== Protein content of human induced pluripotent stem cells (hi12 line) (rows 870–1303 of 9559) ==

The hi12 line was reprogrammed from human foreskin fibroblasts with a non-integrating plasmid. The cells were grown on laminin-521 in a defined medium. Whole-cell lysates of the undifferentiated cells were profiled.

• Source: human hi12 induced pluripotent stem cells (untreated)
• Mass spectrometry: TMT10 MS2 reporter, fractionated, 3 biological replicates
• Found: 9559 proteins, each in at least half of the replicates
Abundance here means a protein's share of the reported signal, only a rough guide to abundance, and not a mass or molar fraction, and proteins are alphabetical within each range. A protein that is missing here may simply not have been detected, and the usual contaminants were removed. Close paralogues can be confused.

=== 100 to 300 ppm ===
ATP-binding cassette sub-family F member 2 (ABCF2) [Q9UG63]; 3-ketoacyl-CoA thiolase, mitochondrial (ACAA2) [P42765]; Very long-chain specific acyl-CoA dehydrogenase, mitochondrial (ACADVL) [P49748]; Cytosolic acyl coenzyme A thioester hydrolase (ACOT7) [O00154]; Long-chain-fatty-acid--CoA ligase 4 (ACSL4) [O60488]; Actin-like protein 6A (ACTL6A) [O96019]; Actin-related protein 2 (ACTR2) [P61160]; Actin-related protein 3 (ACTR3) [P61158]; Disintegrin and metalloproteinase domain-containing protein 10 (ADAM10) [O14672].
Beta-adducin (ADD2) [P35612]; Protein argonaute-2 (AGO2) [Q9UKV8]; Alkyldihydroxyacetonephosphate synthase, peroxisomal (AGPS) [O00116]; S-adenosylhomocysteine hydrolase-like protein 1 (AHCYL1) [O43865]; Aminoacyl tRNA synthase complex-interacting multifunctional protein 1 (AIMP1) [Q12904]; Adenylate kinase 2, mitochondrial (AK2) [P54819]; A-kinase anchor protein 13 (AKAP13) [Q12802]; Aldo-keto reductase family 1 member A1 (AKR1A1) [P14550]; Aldehyde dehydrogenase X, mitochondrial (ALDH1B1) [P30837].
Delta-1-pyrroline-5-carboxylate dehydrogenase, mitochondrial (ALDH4A1) [P30038]; Methylmalonate-semialdehyde/malonate-semialdehyde dehydrogenase [acylating], mitochondrial (ALDH6A1) [Q02252]; Fructose-bisphosphate aldolase C (ALDOC) [P09972]; Centrosome-associated protein ALMS1 (ALMS1) [Q8TCU4]; Aly/REF export factor (ALYREF) [E9PB61]; AMP deaminase 2 (AMPD2) [Q01433]; Anaphase-promoting complex subunit 1 (ANAPC1) [Q9H1A4]; Ankyrin repeat and LEM domain-containing protein 2 (ANKLE2) [Q86XL3]; Acidic leucine-rich nuclear phosphoprotein 32 family member E (ANP32E) [Q9BTT0].
AP-2 complex subunit beta (AP2B1) [P63010]; AP-2 complex subunit mu (AP2M1) [Q96CW1]; Apolipoprotein E (APOE) [P02649]; Amyloid-beta precursor protein (APP) [P05067]; RNA helicase aquarius (AQR) [O60306]; Coatomer subunit delta (ARCN1) [P48444]; Rho guanine nucleotide exchange factor 2 (ARHGEF2) [Q92974]; Rho guanine nucleotide exchange factor 7 (ARHGEF7) [B1ALK7]; AT-rich interactive domain-containing protein 3B (ARID3B) [Q8IVW6].
Actin-related protein 2/3 complex subunit 2 (ARPC2) [O15144]; Probable bifunctional dTTP/UTP pyrophosphatase/methyltransferase protein (ASMTL) [O95671]; Abnormal spindle-like microcephaly-associated protein (ASPM) [Q8IZT6]; ATPase family AAA domain-containing protein 3B (ATAD3B) [Q5T9A4]; Activating transcription factor 7-interacting protein 1 (ATF7IP) [Q6VMQ6]; Serine-protein kinase ATM (ATM) [Q13315]; Endoplasmic reticulum transmembrane helix translocase (ATP13A1) [Q9HD20]; Sodium/potassium-transporting ATPase subunit beta-3 (ATP1B3) [P54709]; ATP synthase F(1) complex subunit gamma, mitochondrial (ATP5F1C) [P36542].
V-type proton ATPase subunit C 1 (ATP6V1C1) [P21283]; Ataxin-10 (ATXN10) [Q9UBB4]; Ataxin-2 (ATXN2) [Q99700]; BAR/IMD domain-containing adapter protein 2-like 1 (BAIAP2L1) [Q9UHR4]; RecQ-like DNA helicase BLM (BLM) [P54132]; Bromodomain-containing protein 4 (BRD4) [O60885]; Mitotic checkpoint serine/threonine-protein kinase BUB1 (BUB1) [O43683]; Calmodulin-regulated spectrin-associated protein 1 (CAMSAP1) [Q5T5Y3]; Histone-arginine methyltransferase CARM1 (CARM1) [Q86X55].
F-actin-uncapping protein LRRC16A (CARMIL1) [Q5VZK9]; Chromobox protein homolog 3 (CBX3) [Q13185]; Chromobox protein homolog 5 (CBX5) [P45973]; Cell division cycle and apoptosis regulator protein 1 (CCAR1) [Q8IX12]; Coiled-coil domain-containing protein 6 (CCDC6) [Q16204]; Cell division control protein 42 homolog (CDC42) [P60953]; Cell division cycle 5-like protein (CDC5L) [Q99459]; Parafibromin (CDC73) [Q6P1J9]; Cell division cycle-associated protein 2 (CDCA2) [Q69YH5].
Cell division cycle-associated 7-like protein (CDCA7L) [Q96GN5]; CUGBP Elav-like family member 1 (CELF1) [Q92879]; Centromere-associated protein E (CENPE) [Q02224]; Calcium homeostasis endoplasmic reticulum protein (CHERP) [Q8IWX8]; Cysteine and histidine-rich domain-containing protein 1 (CHORDC1) [Q9UHD1]; Chloride intracellular channel protein 1 (CLIC1) [O00299]; CAP-Gly domain-containing linker protein 1 (CLIP1) [P30622]; N-acylneuraminate cytidylyltransferase (CMAS) [Q8NFW8]; 2',3'-cyclic-nucleotide 3'-phosphodiesterase (CNP) [P09543].
Collagen alpha-1(I) chain (COL1A1) [P02452]; COP9 signalosome complex subunit 4 (COPS4) [Q9BT78]; Carboxypeptidase D (CPD) [O75976]; Copine-3 (CPNE3) [O75131]; Cleavage and polyadenylation specificity factor subunit 3 (CPSF3) [Q9UKF6]; Cleavage and polyadenylation specificity factor subunit 6 (CPSF6) [Q16630]; Crk-like protein (CRKL) [P46109]; Dihydropyrimidinase-related protein 1 (CRMP1) [E9PD68]; Quinone oxidoreductase (CRYZ) [Q08257].
Citrate synthase, mitochondrial (CS) [O75390]; Cysteine and glycine-rich protein 2 (CSRP2) [Q16527]; Cleavage stimulation factor subunit 2 tau variant (CSTF2T) [Q9H0L4]; Cleavage stimulation factor subunit 3 (CSTF3) [E9PLP8]; Transcriptional repressor CTCF (CTCF) [P49711]; Cullin-2 (CUL2) [Q13617]; ATP-dependent RNA helicase DDX50 (DDX50) [Q9BQ39]; ATP-dependent RNA helicase DDX54 (DDX54) [Q8TDD1]; Pre-mRNA-splicing factor ATP-dependent RNA helicase DHX16 (DHX16) [O60231].
Putative ATP-dependent RNA helicase DHX57 (DHX57) [Q6P158]; Endoribonuclease Dicer (DICER1) [Q9UPY3]; Disco-interacting protein 2 homolog B (DIP2B) [Q9P265]; H/ACA ribonucleoprotein complex subunit DKC1 (DKC1) [O60832]; Dihydrolipoyl dehydrogenase, mitochondrial (DLD) [P09622]; DnaJ homolog subfamily A member 1 (DNAJA1) [P31689]; DnaJ homolog subfamily B member 1 (DNAJB1) [P25685]; DnaJ homolog subfamily C member 2 (DNAJC2) [Q99543]; DnaJ homolog subfamily C member 8 (DNAJC8) [O75937].
Dynamin-1-like protein (DNM1L) [O00429]; Dedicator of cytokinesis protein 7 (DOCK7) [Q96N67]; Developmental pluripotency-associated protein 4 (DPPA4) [Q7L190]; Destrin (DSTN) [P60981]; Deoxyuridine 5'-triphosphate nucleotidohydrolase, mitochondrial (DUT) [P33316]; Cytoplasmic dynein 1 light intermediate chain 1 (DYNC1LI1) [Q9Y6G9]; E3 ubiquitin-protein ligase DZIP3 (DZIP3) [Q86Y13]; Probable rRNA-processing protein EBP2 (EBNA1BP2) [Q99848]; Endothelial differentiation-related factor 1 (EDF1) [O60869].
EH domain-containing protein 4 (EHD4) [Q9H223]; Histone-lysine N-methyltransferase EHMT1 (EHMT1) [Q9H9B1]; Eukaryotic translation initiation factor 2 subunit 3 (EIF2S3/EIF2S3B) [P41091]; Eukaryotic translation initiation factor 3 subunit H (EIF3H) [O15372]; Eukaryotic translation initiation factor 3 subunit M (EIF3M) [Q7L2H7]; Elongin-A (ELOA) [Q14241]; ER membrane protein complex subunit 1 (EMC1) [Q8N766]; DNA excision repair protein ERCC-6-like (ERCC6L) [Q2NKX8]; Erlin-2 (ERLIN2) [O94905].
ESF1 homolog (ESF1) [Q9H501]; Epithelial splicing regulatory protein 1 (ESRP1) [Q6NXG1]; Extended synaptotagmin-1 (ESYT1) [Q9BSJ8]; Exocyst complex component 5 (EXOC5) [O00471]; rRNA 2'-O-methyltransferase fibrillarin (FBL) [P22087]; Flap endonuclease 1 (FEN1) [P39748]; FYVE, RhoGEF and PH domain-containing protein 4 (FGD4) [Q96M96]; Fumarate hydratase, mitochondrial (FH) [P07954]; FH1/FH2 domain-containing protein 1 (FHOD1) [Q9Y613].
Peptidyl-prolyl cis-trans isomerase FKBP10 (FKBP10) [Q96AY3]; Peptidyl-prolyl cis-trans isomerase FKBP3 (FKBP3) [Q00688]; Peptidyl-prolyl cis-trans isomerase FKBP8 (FKBP8) [Q14318]; Flotillin-1 (FLOT1) [O75955]; Formin-binding protein 1-like (FNBP1L) [Q5T0N5]; Extracellular matrix organizing protein FRAS1 (FRAS1) [Q86XX4]; FRAS1-related extracellular matrix protein 2 (FREM2) [Q5SZK8]; Ferritin heavy chain (FTH1) [P02794]; pre-rRNA 2'-O-ribose RNA methyltransferase FTSJ3 (FTSJ3) [Q8IY81].
Far upstream element-binding protein 3 (FUBP3) [Q96I24]; RNA-binding protein FUS (FUS) [P35637]; Glucose-6-phosphate 1-dehydrogenase (G6PD) [P11413]; Polypeptide N-acetylgalactosaminyltransferase 2 (GALNT2) [Q10471]; N-acetylgalactosaminyltransferase 7 (GALNT7) [Q86SF2]; Transcriptional repressor p66-alpha (GATAD2A) [Q86YP4]; Golgi-specific brefeldin A-resistance guanine nucleotide exchange factor 1 (GBF1) [Q92538]; Elongation factor G, mitochondrial (GFM1) [Q96RP9]; Glutamine--fructose-6-phosphate aminotransferase [isomerizing] 2 (GFPT2) [O94808].
Gamma-glutamylcyclotransferase (GGCT) [O75223]; Gap junction alpha-1 protein (GJA1) [P17302]; Glycine dehydrogenase (decarboxylating), mitochondrial (GLDC) [P23378]; Glutamate dehydrogenase 1, mitochondrial (GLUD1) [P00367]; Guanine nucleotide-binding protein G(i) subunit alpha-2 (GNAI2) [P04899]; Nucleolar GTP-binding protein 2 (GNL2) [Q13823]; Glucosamine-6-phosphate deaminase 1 (GNPDA1) [P46926]; Golgin subfamily A member 2 (GOLGA2) [Q08379]; Golgin subfamily A member 3 (GOLGA3) [Q08378].
Golgi membrane protein 1 (GOLM1) [Q8NBJ4]; Glycerol-3-phosphate dehydrogenase, mitochondrial (GPD2) [P43304]; GRIP1-associated protein 1 (GRIPAP1) [Q4V328]; Glutathione reductase, mitochondrial (GSR) [P00390]; General transcription factor 3C polypeptide 3 (GTF3C3) [Q9Y5Q9]; General transcription factor 3C polypeptide 4 (GTF3C4) [Q9UKN8]; DnaJ homolog subfamily C member 14 (H0YHG0); Histone H1.10 (H1-10) [Q92522]; 2-hydroxyacyl-CoA lyase 1 (HACL1) [Q9UJ83].
Hydroxyacyl-coenzyme A dehydrogenase, mitochondrial (HADH) [Q16836]; Trifunctional enzyme subunit beta, mitochondrial (HADHB) [P55084]; HBS1-like protein (HBS1L) [Q9Y450]; Hepatoma-derived growth factor (HDGF) [P51858]; Hepatocyte growth factor-regulated tyrosine kinase substrate (HGS) [O14964]; Hexokinase-2 (HK2) [P52789]; High mobility group protein B3 (HMGB3) [O15347]; Heterogeneous nuclear ribonucleoprotein D-like (HNRNPDL) [O14979]; Heterogeneous nuclear ribonucleoprotein L-like (HNRNPLL) [Q8WVV9].
Huntingtin (HTT) [P42858]; Insulin-degrading enzyme (IDE) [P14735]; Inositol-3-phosphate synthase 1 (ISYNA1) [Q9NPH2]; Integrin alpha-V (ITGAV) [P06756]; Integrin beta-5 (ITGB5) [P18084]; Inositol 1,4,5-trisphosphate-gated calcium channel ITPR2 (ITPR2) [Q14571]; Isovaleryl-CoA dehydrogenase, mitochondrial (IVD) [P26440]; Influenza virus NS1A-binding protein (IVNS1ABP) [Q9Y6Y0]; KH domain-containing, RNA-binding, signal transduction-associated protein 1 (KHDRBS1) [Q07666].
Kinesin-like protein KIF14 (KIF14) [Q15058]; Kinesin-like protein KIF2A (KIF2A) [O00139]; Kinesin heavy chain isoform 5C (KIF5C) [O60282]; Histone-lysine N-methyltransferase 2A (KMT2A) [Q03164]; Lysine-rich nucleolar protein 1 (KNOP1) [Q1ED39]; Importin subunit alpha-7 (KPNA6) [O60684]; Laminin subunit beta-1 (LAMB1) [P07942]; Cytosol aminopeptidase (LAP3) [P28838]; Leucine--tRNA ligase, mitochondrial (LARS2) [Q15031].
Ribosomal biogenesis protein LAS1L (LAS1L) [Q9Y4W2]; LIM and SH3 domain protein 1 (LASP1) [Q14847]; Inner nuclear membrane protein Man1 (LEMD3) [Q9Y2U8]; Protein ERGIC-53 (LMAN1) [P49257]; LIM domain only protein 7 (LMO7) [Q8WWI1]; Leucine-rich repeat-containing protein 40 (LRRC40) [Q9H9A6]; E3 ubiquitin-protein ligase listerin (LTN1) [O94822]; Cell growth-regulating nucleolar protein (LYAR) [Q9NX58]; Mitotic spindle assembly checkpoint protein MAD1 (MAD1L1) [Q9Y6D9].
Membrane-associated guanylate kinase, WW and PDZ domain-containing protein 1 (MAGI1) [Q96QZ7]; Alpha-mannosidase 2 (MAN2A1) [Q16706]; non-specific serine/threonine protein kinase (MAP4K4) [A0A0D9SEY1]; Ensconsin (MAP7) [Q14244]; Microtubule-associated protein RP/EB family member 1 (MAPRE1) [Q15691]; Methionine aminopeptidase 1 (METAP1) [P53582]; Lactadherin (MFGE8) [Q08431]; Mis18-binding protein 1 (MIS18BP1) [Q6P0N0]; DNA mismatch repair protein Mlh1 (MLH1) [P40692].
ATPase MORC2 (MORC2) [Q9Y6X9]; Double-strand break repair protein MRE11 (MRE11) [P49959]; Protein LYRIC (MTDH) [Q86UE4]; Serine/threonine-protein kinase mTOR (MTOR) [P42345]; Myelin expression factor 2 (MYEF2) [Q9P2K5]; Myosin regulatory light chain 12A (MYL12A/MYL12B) [P19105]; Unconventional myosin-Ic (MYO1C) [O00159]; Unconventional myosin-Va (MYO5A) [Q9Y4I1]; Myoferlin (MYOF) [Q9NZM1].
N-alpha-acetyltransferase 25, NatB auxiliary subunit (NAA25) [Q14CX7]; Neuron navigator 1 (NAV1) [Q8NEY1]; NBAS subunit of NRZ tethering complex (NBAS) [A2RRP1]; Condensin complex subunit 2 (NCAPH) [Q15003]; Nuclear cap-binding protein subunit 1 (NCBP1) [Q09161]; Ribosome quality control complex subunit NEMF (NEMF) [O60524]; NF-X1-type zinc finger protein NFXL1 (NFXL1) [Q6ZNB6]; Na(+)/H(+) exchange regulatory cofactor NHE-RF1 (NHERF1) [O14745]; Protein Niban 2 (NIBAN2) [Q96TA1].
Glycylpeptide N-tetradecanoyltransferase 1 (NMT1) [P30419]; Nucleolar complex protein 2 homolog (NOC2L) [Q9Y3T9]; Nucleolar protein 11 (NOL11) [Q9H8H0]; Nucleolar protein 14 (NOP14) [P78316]; Nuclear protein localization protein 4 homolog (NPLOC4) [Q8TAT6]; Sterol-4-alpha-carboxylate 3-dehydrogenase, decarboxylating (NSDHL) [Q15738]; Vesicle-fusing ATPase (NSF) [P46459]; 5'-nucleotidase domain-containing protein 1 (NT5DC1) [Q5TFE4]; FMR1-interacting protein NUFIP2 (NUFIP2) [Q7Z417].
Nuclear pore complex protein Nup107 (NUP107) [P57740]; Nucleoporin NUP188 (NUP188) [Q5SRE5]; Ornithine aminotransferase, mitochondrial (OAT) [P04181]; 2-oxoglutarate dehydrogenase complex component E1 (OGDH) [Q02218]; Origin recognition complex subunit 2 (ORC2) [Q13416]; Oxysterol-binding protein 1 (OSBP) [P22059]; Prolyl 3-hydroxylase 1 (P3H1) [Q32P28]; Prolyl 4-hydroxylase subunit alpha-1 (P4HA1) [P13674]; Protein kinase C and casein kinase substrate in neurons protein 2 (PACSIN2) [Q9UNF0].
RNA polymerase II-associated factor 1 homolog (PAF1) [Q8N7H5]; Serine/threonine-protein kinase PAK 1 (PAK1) [Q13153]; Poly(A)-specific ribonuclease PARN (PARN) [O95453]; Poly(rC) binding protein 2 (PCBP2) [F8VZX2]; Propionyl-CoA carboxylase alpha chain, mitochondrial (PCCA) [P05165]; PEST proteolytic signal-containing nuclear protein (PCNP) [Q8WW12]; Prenylcysteine oxidase 1 (PCYOX1) [Q9UHG3]; Pyruvate dehydrogenase E1 component subunit alpha, somatic form, mitochondrial (PDHA1) [P08559]; Pyruvate dehydrogenase E1 component subunit beta, mitochondrial (PDHB) [P11177].
Pyridoxal-dependent decarboxylase domain-containing protein 1 (PDXDC1) [Q6P996]; Pescadillo homolog (PES1) [O00541]; Phosphoglucomutase-1 (PGM1) [P36871]; Phosphopentomutase (PGM2) [Q96G03]; Prohibitin 1 (PHB1) [P35232]; Phosphatidylinositol transfer protein beta isoform (PITPNB) [P48739]; Plakophilin-2 (PKP2) [Q99959]; Perilipin-3 (PLIN3) [O60664]; Serine/threonine-protein kinase PLK1 (PLK1) [P53350].
Podocalyxin (PODXL) [O00592]; Pogo transposable element with ZNF domain (POGZ) [Q7Z3K3]; DNA polymerase delta catalytic subunit (POLD1) [P28340]; DNA-directed RNA polymerase I subunit RPA2 (POLR1B) [Q9H9Y6]; DNA-directed RNA polymerase III subunit RPC1 (POLR3A) [O14802]; Protein phosphatase 1B (PPM1B) [O75688]; Protein phosphatase 1G (PPM1G) [O15355]; Serine/threonine-protein phosphatase PP1-alpha catalytic subunit (PPP1CA) [P62136]; Serine/threonine-protein phosphatase 2A catalytic subunit beta isoform (PPP2CB) [P62714].
Serine/threonine-protein phosphatase 2A 55 kDa regulatory subunit B alpha isoform (PPP2R2A) [P63151]; Serine/threonine-protein phosphatase 4 regulatory subunit 3A (PPP4R3A) [Q6IN85]; Serine/threonine-protein phosphatase 6 regulatory subunit 3 (PPP6R3) [Q5H9R7]; Peroxiredoxin-2 (PRDX2) [P32119]; Thioredoxin-dependent peroxide reductase, mitochondrial (PRDX3) [P30048]; DNA primase large subunit (PRIM2) [P49643]; Mitochondrial ribonuclease P catalytic subunit (PRORP) [O15091]; Serine/threonine-protein kinase PRP4 homolog (PRP4K) [Q13523]; U4/U6 small nuclear ribonucleoprotein Prp4 (PRPF4) [O43172].
Ribose-phosphate pyrophosphokinase 1 (PRPS1) [P60891]; Protein PRRC2B (PRRC2B) [Q5JSZ5]; Proteasome subunit alpha type-2 (PSMA2) [P25787]; Proteasome subunit alpha type-5 (PSMA5) [P28066]; Proteasome subunit beta type-5 (PSMB5) [P28074]; 26S proteasome regulatory subunit 10B (PSMC6) [P62333]; 26S proteasome non-ATPase regulatory subunit 4 (PSMD4) [P55036]; 26S proteasome non-ATPase regulatory subunit 8 (PSMD8) [P48556]; Proteasome activator complex subunit 1 (PSME1) [Q06323].
Paraspeckle component 1 (PSPC1) [Q8WXF1]; Focal adhesion kinase 1 (PTK2) [Q05397]; Tyrosine-protein phosphatase non-receptor type 1 (PTPN1) [P18031]; Receptor-type tyrosine-protein phosphatase zeta (PTPRZ1) [P23471]; Periodic tryptophan protein 2 homolog (PWP2) [Q15269]; Paxillin (PXN) [P49023]; Pyrroline-5-carboxylate reductase 1, mitochondrial (PYCR1) [P32322]; Pyrroline-5-carboxylate reductase 2 (PYCR2) [Q96C36]; Glutamine and serine-rich protein 1 (QSER1) [Q2KHR3].
Rab GTPase-activating protein 1 (RABGAP1) [Q9Y3P9]; mRNA export factor RAE1 (RAE1) [P78406]; Ran-specific GTPase-activating protein (RANBP1) [P43487]; Retinoblastoma-associated protein (RB1) [P06400]; RNA-binding protein 12 (RBM12) [Q9NTZ6]; RNA-binding protein 15 (RBM15) [Q96T37]; Splicing factor 45 (RBM17) [Q96I25]; Probable RNA-binding protein 19 (RBM19) [Q9Y4C8]; RNA-binding protein 27 (RBM27) [Q9P2N5].
RNA-binding protein 4 (RBM4) [Q9BWF3]; RNA-binding protein 6 (RBM6) [P78332]; REST corepressor 1 (RCOR1) [Q9UKL0]; Radixin (RDX) [P35241]; Replication factor C subunit 2 (RFC2) [P35250]; E3 ubiquitin-protein ligase BRE1B (RNF40) [O75150]; mRNA cap guanine-N(7) methyltransferase (RNMT) [O43148]; RNA-binding protein RO60 (RO60) [P10155]; Large ribosomal subunit protein uL11 (RPL12) [P30050].
Large ribosomal subunit protein eL14 (RPL14) [P50914]; Large ribosomal subunit protein eL18 (RPL18) [Q07020]; Large ribosomal subunit protein eL20 (RPL18A) [Q02543]; Large ribosomal subunit protein eL21 (RPL21) [P46778]; Large ribosomal subunit protein uL23 (RPL23A) [P62750]; Large ribosomal subunit protein eL27 (RPL27) [P61353]; Large ribosomal subunit protein eL28 (RPL28) [P46779]; Large ribosomal subunit protein eL29 (RPL29) [P47914]; Large ribosomal subunit protein eL33 (RPL35A) [P18077].
Small ribosomal subunit protein uS15 (RPS13) [P62277]; Small ribosomal subunit protein eS17 (RPS17) [P08708]; Small ribosomal subunit protein eS21 (RPS21) [P63220]; Ribosomal protein S6 kinase alpha-1 (RPS6KA1) [Q15418]; Phosphatidylinositol-3-phosphatase SAC1 (SACM1L) [Q9NTJ5]; Scaffold attachment factor B2 (SAFB2) [Q14151]; Sal-like protein 2 (SALL2) [Q9Y467]; Deoxynucleoside triphosphate triphosphohydrolase SAMHD1 (SAMHD1) [Q9Y3Z3]; Protein strawberry notch homolog 1 (SBNO1) [A3KN83].
Sec1 family domain-containing protein 1 (SCFD1) [Q8WVM8]; Sterol carrier protein 2 (SCP2) [P22307]; Protein SDA1 homolog (SDAD1) [Q9NVU7]; Protein SEC13 homolog (SEC13) [P55735]; Protein transport protein Sec16A (SEC16A) [O15027]; Translocation protein SEC63 homolog (SEC63) [Q9UGP8]; Septin-2 (SEPTIN2) [Q15019]; Histone-lysine N-methyltransferase SETDB1 (SETDB1) [Q15047]; Splicing factor 1 (SF1) [Q15637].
Sphingosine-1-phosphate lyase 1 (SGPL1) [O95470]; NAD-dependent protein deacetylase sirtuin-1 (SIRT1) [Q96EB6]; SWI/SNF-related matrix-associated actin-dependent regulator of chromatin subfamily A member 1 (SMARCA1) [P28370]; SWI/SNF related BAF chromatin remodeling complex subunit C2 (SMARCC2) [F8VXC8]; Structural maintenance of chromosomes protein 6 (SMC6) [Q96SB8]; Serine/threonine-protein kinase SMG1 (SMG1) [Q96Q15]; Spermine synthase (SMS) [P52788]; WD40 repeat-containing protein SMU1 (SMU1) [Q2TAY7]; U1 small nuclear ribonucleoprotein 70 kDa (SNRNP70) [P08621].
U1 small nuclear ribonucleoprotein A (SNRPA) [P09012]; SNW domain-containing protein 1 (SNW1) [Q13573]; Sorting nexin-1 (SNX1) [Q13596]; Sorting nexin-5 (SNX5) [Q9Y5X3]; Sorting nexin-6 (SNX6) [Q9UNH7]; Spartin (SPART) [Q8N0X7]; Cytospin-A (SPECC1L) [Q69YQ0]; Msx2-interacting protein (SPEN) [Q96T58]; S1 RNA-binding domain-containing protein 1 (SRBD1) [Q8N5C6].
Sorcin (SRI) [P30626]; Signal recognition particle 14 kDa protein (SRP14) [P37108]; Signal recognition particle receptor subunit alpha (SRPRA) [P08240]; Serine/arginine-rich splicing factor 6 (SRSF6) [Q13247]; Serine/arginine-rich splicing factor 7 (SRSF7) [Q16629]; Cohesin subunit SA-2 (STAG2) [Q8N3U4]; Serine/threonine-protein kinase 26 (STK26) [Q9P289]; Serine/threonine-protein kinase 3 (STK3) [Q13188]; Spermatid perinuclear RNA-binding protein (STRBP) [Q96SI9].
Dolichyl-diphosphooligosaccharide--protein glycosyltransferase subunit STT3A (STT3A) [P46977]; Succinate--CoA ligase [ADP-forming] subunit beta, mitochondrial (SUCLA2) [Q9P2R7]; Switch-associated protein 70 (SWAP70) [Q9UH65]; Symplekin (SYMPK) [Q92797]; TATA-binding protein-associated factor 2N (TAF15) [Q92804]; Transgelin-2 (TAGLN2) [P37802]; TAR DNA-binding protein 43 (TARDBP) [Q13148]; TBC1 domain family member 4 (TBC1D4) [O60343]; Tubulin-specific chaperone D (TBCD) [Q9BTW9].
Transcription elongation factor A protein 1 (TCEA1) [P23193]; Testis-expressed protein 10 (TEX10) [Q9NXF1]; Transcription factor A, mitochondrial (TFAM) [Q00059]; Thimet oligopeptidase (THOP1) [P52888]; Mitochondrial import inner membrane translocase subunit TIM44 (TIMM44) [O43615]; Transmembrane emp24 domain-containing protein 10 (TMED10) [P49755]; Tropomyosin 1 (TPM1) [Q6ZN40]; Tropomyosin 3 (TPM3) [A0A087WWU8]; Translationally-controlled tumor protein (TPT1) [P13693].
Transcription intermediary factor 1-alpha (TRIM24) [O15164]; E3 ubiquitin-protein ligase TRIP12 (TRIP12) [Q14669]; tRNA (guanine(27)-N(2))-dimethyltransferase (TRMT1L) [Q7Z2T5]; Transcription termination factor 2 (TTF2) [Q9UNY4]; Dual specificity protein kinase TTK (TTK) [P33981]; Tubulin--tyrosine ligase-like protein 12 (TTLL12) [Q14166]; Thioredoxin (TXN) [P10599]; Thioredoxin-like protein 1 (TXNL1) [O43396]; Splicing factor U2AF 35 kDa subunit (U2AF1) [Q01081].
Splicing factor U2AF 65 kDa subunit (U2AF2) [P26368]; Ubiquitin-protein ligase E3A (UBE3A) [Q05086]; E3 ubiquitin-protein ligase UBR2 (UBR2) [Q8IWV8]; E3 UFM1-protein ligase 1 (UFL1) [O94874]; Uridine 5'-monophosphate synthase (UMPS) [P11172]; Regulator of nonsense transcripts 2 (UPF2) [Q9HAU5]; Cytochrome b-c1 complex subunit 1, mitochondrial (UQCRC1) [P31930]; Cytochrome b-c1 complex subunit 2, mitochondrial (UQCRC2) [P22695]; Ubiquitin carboxyl-terminal hydrolase 11 (USP11) [P51784].
Ubiquitin carboxyl-terminal hydrolase 15 (USP15) [Q9Y4E8]; Ubiquitin carboxyl-terminal hydrolase 24 (USP24) [Q9UPU5]; Ubiquitin carboxyl-terminal hydrolase 47 (USP47) [Q96K76]; Ubiquitin carboxyl-terminal hydrolase 48 (USP48) [Q86UV5]; Ubiquitin carboxyl-terminal hydrolase 8 (USP8) [P40818]; U3 small nucleolar RNA-associated protein 4 homolog (UTP4) [Q969X6]; Vesicle-associated membrane protein-associated protein A (VAPA) [Q9P0L0]; Synaptic vesicle membrane protein VAT-1 homolog (VAT1) [Q99536]; Vacuolar protein sorting-associated protein 35 (VPS35) [Q96QK1].
Serine/threonine-protein kinase VRK1 (VRK1) [Q99986]; WASH complex subunit 2A (WASHC2A) [Q641Q2]; WASH complex subunit 5 (WASHC5) [Q12768]; WW domain-binding protein 11 (WBP11) [Q9Y2W2]; Ribosome biogenesis protein WDR12 (WDR12) [Q9GZL7]; WD repeat-containing protein 3 (WDR3) [Q9UNX4]; WD repeat-containing protein 70 (WDR70) [Q9NW82]; WD repeat-containing protein 82 (WDR82) [Q6UXN9]; Serine/threonine-protein kinase WNK1 (WNK1) [Q9H4A3].
Xaa-Pro aminopeptidase 1 (XPNPEP1) [Q9NQW7]; Exportin-T (XPOT) [O43592]; YTH domain-containing family protein 2 (YTHDF2) [Q9Y5A9]; Zinc finger CCCH domain-containing protein 11A (ZC3H11A) [O75152]; Zinc finger CCCH domain-containing protein 14 (ZC3H14) [Q6PJT7]; Zinc finger MYM-type protein 3 (ZMYM3) [Q14202]; Zinc finger protein 106 (ZNF106) [Q9H2Y7]; BUB3-interacting and GLEBS motif-containing protein ZNF207 (ZNF207) [O43670]; Zinc finger protein 217 (ZNF217) [O75362].
DBIRD complex subunit ZNF326 (ZNF326) [Q5BKZ1]; Zyxin (ZYX) [Q15942].